lnt, Apolipoprotein N-acyltransferase in Pseudomonas aeruginosa

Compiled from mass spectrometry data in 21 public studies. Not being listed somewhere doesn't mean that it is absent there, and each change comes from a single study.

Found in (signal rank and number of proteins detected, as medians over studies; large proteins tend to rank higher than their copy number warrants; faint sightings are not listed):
cultured cells (Pseudomonas aeruginosa with Pseudomonas phage WCHPA-P1): no. 380 of 3400 (1 study)
cultured cells (Pseudomonas aeruginosa with Pseudomonas phage phiKZ): no. 870 of 3000 (2 studies, 820 to 920)
cultured cells: no. 1200 of 2800 (17 studies, middle half 900 to 1400)
intracellular in epithelial cells (Pseudomonas aeruginosa with Homo sapiens): no. 2000 of 4200 (1 study)

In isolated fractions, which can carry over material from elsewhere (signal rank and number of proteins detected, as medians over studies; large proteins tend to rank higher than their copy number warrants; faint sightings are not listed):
cultured cells, membranes: no. 530 of 3600 (1 study)

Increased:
Pseudomonas aeruginosa clinical isolate LESB58 grown in cation-adjusted Mueller-Hinton broth; carbenicillin (4 h) vs untreated 4 h control: 2.1-fold (n=4)
Pseudomonas aeruginosa cultured in LB medium to early stationary phase; oxaborole-resistant mutant 10 vs wild type: 1.6-fold (n=4)
Pseudomonas aeruginosa UCBPP-PA14 cells in MOPS minimal medium; nutrient-replete growth vs 48 h nitrogen starvation: 1.6-fold (n=4)
Pseudomonas aeruginosa PA14 liquid cultures; 3 h vs 1 h of growth: 2-fold (n=4)

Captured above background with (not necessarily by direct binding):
streptavidin enrichments of D3 probe-labelled proteins from Pseudomonas aeruginosa PAO1 cells; 100 µM D3 probe enrichment vs DMSO: 2.4-fold (n=4)